# bvgA, Virulence factors putative positive transcription regulator BvgA, Bordetella pertussis

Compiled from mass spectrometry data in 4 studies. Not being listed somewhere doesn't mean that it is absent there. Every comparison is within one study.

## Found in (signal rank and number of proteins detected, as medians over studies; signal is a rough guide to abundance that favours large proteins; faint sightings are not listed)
- cultured cells | rank 12 of 1500 (4 studies, 9 to 28)

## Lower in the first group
- JN1 rplN 5'-UTR mutant vs wild type, in TCA-precipitated culture supernatant of Bordetella pertussis Tohama I grown in Stainer-Scholte medium: 2.7x (n=3)
- 50 mM MgSO4 modulating conditions vs non-modulating conditions, in wild type, in Bordetella pertussis Tohama I cells grown in Stainer-Scholte medium: 3.6x (n=5)